**ISOC1, Isochorismatase domain containing 1 in Oryctolagus cuniculus [G1TDT6]**

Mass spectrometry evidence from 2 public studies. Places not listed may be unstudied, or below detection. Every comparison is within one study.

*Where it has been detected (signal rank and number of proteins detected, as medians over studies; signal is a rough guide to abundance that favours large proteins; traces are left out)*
• seminal plasma [#180 of 460 (1 study)]
• liver (Oryctolagus cuniculus with Rabbit haemorrhagic disease virus) [#600 of 1200 (1 study)]
• liver [#640 of 1100 (1 study)]